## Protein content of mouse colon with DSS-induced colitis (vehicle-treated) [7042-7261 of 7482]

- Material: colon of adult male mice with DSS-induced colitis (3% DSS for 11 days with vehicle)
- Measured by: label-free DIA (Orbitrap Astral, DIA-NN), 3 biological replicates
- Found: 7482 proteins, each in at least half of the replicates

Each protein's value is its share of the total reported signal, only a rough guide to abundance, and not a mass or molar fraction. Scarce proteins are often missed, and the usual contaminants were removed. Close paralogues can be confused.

symbol	name	abundance (ppm)	found_in
N4bp1	NEDD4-binding protein 1	0.6	3/3
Phospho1	Phosphoethanolamine/phosphocholine phosphatase	0.6	3/3
Pgap4	GPI-N-acetylgalactosamine transferase PGAP4	0.6	3/3
Xpo6	Exportin-6	0.6	3/3
Fpr1	fMet-Leu-Phe receptor	0.6	3/3
Fbxo45	F-box/SPRY domain-containing protein 1	0.6	2/3
Maco1	Macoilin	0.6	3/3
Arl11	ADP-ribosylation factor-like protein 11	0.59	3/3
Slc9a9	Sodium/hydrogen exchanger 9	0.59	2/3
Tgfbr1	TGF-beta receptor type-1	0.59	3/3
Gpr39	G-protein coupled receptor 39	0.59	2/3
Rpusd4	Pseudouridylate synthase RPUSD4, mitochondrial	0.59	2/3
Dennd3	DENN domain-containing protein 3	0.58	3/3
Tnfrsf11a	Tumor necrosis factor receptor superfamily member 11A	0.58	3/3
Kif2c	Kinesin-like protein KIF2C	0.57	2/3
Usp6nl	USP6 N-terminal-like protein	0.57	2/3
Afap1l2	Actin filament-associated protein 1-like 2	0.57	3/3
Rc3h1	Roquin-1	0.57	3/3
Entpd8	Ectonucleoside triphosphate diphosphohydrolase 8	0.57	3/3
Wdtc1	WD and tetratricopeptide repeats protein 1	0.57	3/3
Map3k6	mitogen-activated protein kinase kinase kinase	0.57	2/3
Rasal2	RAS protein activator like 2	0.57	3/3
Itgb7	Integrin beta-7	0.56	3/3
Eif4enif1	Eukaryotic translation initiation factor 4E transporter	0.56	2/3
Reep2	Receptor expression-enhancing protein 2	0.56	3/3
Rab5if	GEL complex subunit OPTI	0.56	3/3
Nrip1	Nuclear receptor-interacting protein 1	0.55	2/3
Wdr45	WD repeat domain phosphoinositide-interacting protein 4	0.55	3/3
Trmt44	Probable tRNA (uracil-O(2)-)-methyltransferase	0.55	2/3
Zdhhc3	Palmitoyltransferase ZDHHC3	0.55	2/3
Btk	Tyrosine-protein kinase BTK	0.55	3/3
Pip5k1a	Phosphatidylinositol 4-phosphate 5-kinase type-1 alpha	0.55	2/3
Tmem104	Transmembrane protein 104	0.55	2/3
Mnat1	CDK-activating kinase assembly factor MAT1	0.55	3/3
Ppip5k1	Inositol hexakisphosphate and diphosphoinositol-pentakisphosphate kinase 1	0.54	3/3
B3gat3	Galactosylgalactosylxylosylprotein 3-beta-glucuronosyltransferase 3	0.54	3/3
Lpin1	Phosphatidate phosphatase LPIN1	0.54	3/3
Dipk1a	Divergent protein kinase domain 1A	0.54	3/3
Selenon	Selenoprotein N	0.54	3/3
Ext2	Exostosin-2	0.54	3/3
Stard7	StAR-related lipid transfer protein 7, mitochondrial	0.54	2/3
Slc38a2	Sodium-coupled neutral amino acid symporter 2	0.54	2/3
Tada1	Transcriptional adapter 1	0.53	2/3
Tuft1	Tuftelin	0.53	2/3
Inava	Innate immunity activator protein	0.52	3/3
Svep1	Sushi, von Willebrand factor type A, EGF and pentraxin domain-containing protein 1	0.52	3/3
Coa8	Cytochrome c oxidase assembly factor 8	0.52	3/3
Gem	GTP-binding protein GEM	0.51	2/3
Tpx2	Targeting protein for Xklp2	0.51	3/3
Cln6	Ceroid-lipofuscinosis, neuronal 6	0.51	3/3
Icoslg	ICOS ligand	0.51	3/3
Ercc4	DNA repair endonuclease XPF	0.51	3/3
Agap1	Arf-GAP with GTPase, ANK repeat and PH domain-containing protein 1	0.51	3/3
Usp38	Ubiquitin carboxyl-terminal hydrolase 38	0.51	3/3
Prkd3	Serine/threonine-protein kinase D3	0.5	3/3
Ncoa6	Nuclear receptor coactivator 6	0.49	2/3
Gpatch1	G patch domain-containing protein 1	0.48	3/3
Asah2	Neutral ceramidase	0.48	2/3
Fli1	Friend leukemia integration 1 transcription factor	0.48	2/3
Nmu	Neuromedin-U	0.48	2/3
Fbxo30	F-box only protein 30	0.47	2/3
Camkmt	Calmodulin-lysine N-methyltransferase	0.47	2/3
Med13	Mediator of RNA polymerase II transcription subunit 13	0.47	3/3
Gstm4	Glutathione S-transferase Mu 4	0.47	3/3
Map2k7	Dual specificity mitogen-activated protein kinase kinase 7	0.47	2/3
Atxn1	Ataxin-1	0.47	2/3
Mknk1	MAP kinase-interacting serine/threonine-protein kinase 1	0.47	3/3
Tenm3	Teneurin-3	0.47	2/3
Tulp3	Tubby-related protein 3	0.47	3/3
Plxna4	Plexin-A4	0.46	2/3
Rin3	Ras and Rab interactor 3	0.46	3/3
Ssna1	Microtubule nucleation factor SSNA1	0.46	3/3
Plce1	1-phosphatidylinositol 4,5-bisphosphate phosphodiesterase epsilon-1	0.46	2/3
Hps3	BLOC-2 complex member HPS3	0.46	3/3
Gmeb1	Glucocorticoid modulatory element-binding protein 1	0.46	3/3
Haus5	HAUS augmin-like complex subunit 5	0.45	3/3
Ppp2r5b	Serine/threonine-protein phosphatase 2A 56 kDa regulatory subunit beta isoform	0.45	3/3
Synj2	Synaptojanin-2	0.45	3/3
Racgap1	Rac GTPase-activating protein 1	0.45	2/3
Pank1	Pantothenate kinase 1	0.45	3/3
Cers5	Ceramide synthase 5	0.44	2/3
Atp11c	Phospholipid-transporting ATPase 11C	0.44	3/3
Kntc1	Kinetochore-associated protein 1	0.44	2/3
Prmt7	Protein arginine N-methyltransferase 7	0.43	2/3
Fbxl18	F-box and leucine-rich repeat protein 18	0.43	3/3
Hmg20b	SWI/SNF-related matrix-associated actin-dependent regulator of chromatin subfamily E member 1-related	0.43	3/3
Abhd13	Protein ABHD13	0.43	2/3
Azi2	5-azacytidine-induced protein 2	0.43	3/3
Dkk3	Dickkopf-related protein 3	0.43	3/3
Phrf1	PHD and RING finger domain-containing protein 1	0.43	2/3
Aar2	Protein AAR2 homolog	0.43	2/3
Orc4	Origin recognition complex subunit 4	0.43	2/3
Gamt	Guanidinoacetate N-methyltransferase	0.43	3/3
Marveld2	MARVEL domain-containing protein 2	0.42	3/3
Cyld	Ubiquitin carboxyl-terminal hydrolase CYLD	0.42	3/3
Il13ra1	Interleukin-13 receptor subunit alpha-1	0.42	3/3
B4galnt3	Beta-1,4-N-acetylgalactosaminyltransferase 3	0.42	2/3
Smc6	Structural maintenance of chromosomes protein 6	0.42	3/3
Gimap5/Gimap3	GTPase IMAP family member 5	0.42	2/3
Usp34	Ubiquitin carboxyl-terminal hydrolase 34	0.42	2/3
Met	Hepatocyte growth factor receptor	0.41	3/3
Fam135a	Family with sequence similarity 135, member A	0.41	2/3
Tfcp2	Alpha-globin transcription factor CP2	0.41	3/3
Ppp1r9a	Protein phosphatase 1, regulatory subunit 9A	0.41	3/3
Atp11a	Phospholipid-transporting ATPase IH	0.41	3/3
Mbd1	Methyl-CpG-binding domain protein 1	0.41	3/3
St6galnac2	Alpha-N-acetylgalactosaminide alpha-2,6-sialyltransferase 2	0.4	2/3
Cebpd	CCAAT/enhancer-binding protein delta	0.4	2/3
Igsf3	Immunoglobulin superfamily member 3	0.4	3/3
Dmxl2	DmX-like protein 2	0.4	2/3
Chtf18	Chromosome transmission fidelity protein 18 homolog	0.4	3/3
Dcp2	m7GpppN-mRNA hydrolase	0.4	3/3
Nkrf	NF-kappa-B-repressing factor	0.39	3/3
Abca8b	ABC-type organic anion transporter ABCA8B	0.39	2/3
Dpp10	Inactive dipeptidyl peptidase 10	0.39	2/3
Reep4	Receptor expression-enhancing protein 4	0.38	2/3
B4galt7	Beta-1,4-galactosyltransferase 7	0.38	3/3
Tnk2	Activated CDC42 kinase 1	0.38	3/3
Mblac1	Metallo-beta-lactamase domain-containing protein 1	0.38	3/3
Sin3b	Paired amphipathic helix protein Sin3b	0.38	2/3
Myct1	Myc target protein 1	0.38	3/3
Mthfsd	Methenyltetrahydrofolate synthase domain-containing protein	0.38	3/3
Ybx2	Y box protein 2	0.37	2/3
Fbxw11	F-box/WD repeat-containing protein 11	0.37	2/3
Kmt2a	Histone-lysine N-methyltransferase 2A	0.37	2/3
Pyroxd1	Pyridine nucleotide-disulfide oxidoreductase domain-containing protein 1	0.36	3/3
Sh3yl1	SH3 domain-containing YSC84-like protein 1	0.36	2/3
Habp4	Intracellular hyaluronan-binding protein 4	0.36	2/3
Rbl1	Retinoblastoma-like protein 1	0.36	3/3
Sis	Sucrase isomaltase (alpha-glucosidase)	0.36	2/3
Rrp8	Ribosomal RNA-processing protein 8	0.35	3/3
Map2k5	Dual specificity mitogen-activated protein kinase kinase 5	0.35	3/3
Tnip3	TNFAIP3 interacting protein 3	0.35	2/3
Zwilch	Protein zwilch homolog	0.35	3/3
Pld2	Phospholipase D2	0.35	3/3
Incenp	Inner centromere protein	0.35	3/3
Cdan1	Codanin-1	0.35	3/3
Csgalnact2	Chondroitin sulfate N-acetylgalactosaminyltransferase 2	0.34	2/3
Brat1	Integrator complex assembly factor BRAT1	0.34	3/3
Bag4	BAG family molecular chaperone regulator 4	0.34	3/3
Cep350	Centrosome-associated protein 350	0.34	3/3
Fastkd5	FAST kinase domain-containing protein 5, mitochondrial	0.34	2/3
Amot	Angiomotin	0.34	3/3
Tmem263	Transmembrane protein 263	0.34	3/3
Sit1	Signaling threshold-regulating transmembrane adapter 1	0.34	2/3
B4galt5	Beta-1,4-galactosyltransferase 5	0.34	2/3
Ubxn2b	UBX domain-containing protein 2B	0.34	3/3
Sell	L-selectin	0.33	2/3
Cln3	Battenin	0.33	2/3
Spry4	Protein sprouty homolog 4	0.33	3/3
Itpkc	Inositol-trisphosphate 3-kinase C	0.33	2/3
Mrgbp	MRG/MORF4L-binding protein	0.32	3/3
Dgkd	Diacylglycerol kinase delta	0.32	2/3
Znf511	Zinc finger protein 511	0.32	3/3
Sirpb1c	Signal-regulatory protein beta 1C	0.32	3/3
Ibtk	Inhibitor of Bruton tyrosine kinase	0.32	2/3
Nav1	Neuron navigator 1	0.32	2/3
Myl3	Myosin light chain 3	0.31	3/3
Tmco4	Transmembrane and coiled-coil domain-containing protein 4	0.31	3/3
Cd72	B-cell differentiation antigen CD72	0.31	2/3
Ptrh1	Probable peptidyl-tRNA hydrolase	0.31	2/3
Ctu1	Cytoplasmic tRNA 2-thiolation protein 1	0.31	3/3
Cdca8	Borealin	0.31	3/3
Mlh1	DNA mismatch repair protein Mlh1	0.31	2/3
Ddx31	ATP-dependent DNA helicase DDX31	0.31	3/3
Mindy2	Ubiquitin carboxyl-terminal hydrolase MINDY-2	0.31	3/3
2310022A10Rik	RIKEN cDNA 2310022A10 gene	0.31	3/3
Trim41	E3 ubiquitin-protein ligase TRIM41	0.3	3/3
Rerg	Ras-related and estrogen-regulated growth inhibitor	0.3	3/3
Ppp1r3d	Protein phosphatase 1 regulatory subunit	0.29	2/3
Clec4a3	C-type lectin domain family 4, member a3	0.29	3/3
Arap3	Arf-GAP with Rho-GAP domain, ANK repeat and PH domain-containing protein 3	0.29	2/3
Crtc3	CREB-regulated transcription coactivator 3	0.29	2/3
Casc3	Protein CASC3	0.29	3/3
Pag1	Phosphoprotein associated with glycosphingolipid-enriched microdomains 1	0.29	3/3
Polr1g	DNA-directed RNA polymerase I subunit RPA34	0.29	3/3
Scml4	Sex comb on midleg-like protein 4	0.29	2/3
Pheta1	Sesquipedalian-1	0.29	2/3
Ddx49	Probable ATP-dependent RNA helicase DDX49	0.29	3/3
Rnaseh1	Ribonuclease H1	0.28	3/3
Cyth3	Cytohesin-3	0.28	2/3
Igf1r	Insulin-like growth factor 1 receptor	0.28	3/3
Tsen54	tRNA-splicing endonuclease subunit Sen54	0.28	3/3
Brd8	Bromodomain-containing protein 8	0.28	3/3
Gtpbp3	5-taurinomethyluridine-[tRNA] synthase subunit GTPB3, mitochondrial	0.28	3/3
St7	Suppressor of tumorigenicity 7 protein	0.28	2/3
Tnk1	Non-receptor tyrosine-protein kinase TNK1	0.27	3/3
Rsrp1	Arginine/serine-rich protein 1	0.27	2/3
Rps6ka2	Ribosomal protein S6 kinase alpha-2	0.27	2/3
Pmf1	Polyamine-modulated factor 1	0.27	3/3
Fmnl3	Formin-like protein 3	0.27	2/3
Rft1	Man(5)GlcNAc(2)-PP-dolichol translocation protein RFT1	0.27	3/3
Sh3tc1	SH3 domain and tetratricopeptide repeats 1	0.27	3/3
Atg2a	Autophagy-related protein 2 homolog A	0.27	2/3
Rtn4rl2	Reticulon-4 receptor-like 2	0.27	2/3
Ndel1	Nuclear distribution protein nudE-like 1	0.26	2/3
Nfatc2ip	NFATC2-interacting protein	0.26	3/3
Zc3h7a	Zinc finger CCCH type containing 7 A	0.26	3/3
Fbxo42	F-box only protein 42	0.26	3/3
Ap5z1	AP-5 complex subunit zeta-1	0.26	3/3
Lrrc8e	Volume-regulated anion channel subunit LRRC8E	0.26	3/3
Nacad	NAC-alpha domain-containing protein 1	0.26	3/3
Brd9	Bromodomain-containing protein 9	0.25	2/3
Ciz1	CDKN1A interacting zinc finger protein 1	0.25	2/3
Slc49a4	Solute carrier family 49 member 4	0.25	3/3
Prdm2	PR domain containing 2, with ZNF domain	0.25	2/3
2310061I04Rik	RIKEN cDNA 2310061I04 gene	0.25	2/3
Ncapd3	Condensin-2 complex subunit D3	0.25	3/3
Rnf220	E3 ubiquitin-protein ligase Rnf220	0.25	2/3
Tlk1	Serine/threonine-protein kinase tousled-like 1	0.24	2/3
Bmpr2	Bone morphogenetic protein receptor type-2	0.24	3/3
Sync	Syncoilin	0.24	2/3
Ap3b2	AP-3 complex subunit beta-2	0.24	3/3
Paxx	Protein PAXX	0.24	3/3
Tdp1	Tyrosyl-DNA phosphodiesterase 1	0.24	2/3
Erf	ETS domain-containing transcription factor ERF	0.24	3/3
Pcsk5	Proprotein convertase subtilisin/kexin type 5	0.24	2/3
Vav2	Guanine nucleotide exchange factor VAV2	0.24	3/3
Tcf20	Transcription factor 20	0.24	3/3
Gga2	ADP-ribosylation factor-binding protein GGA2	0.23	2/3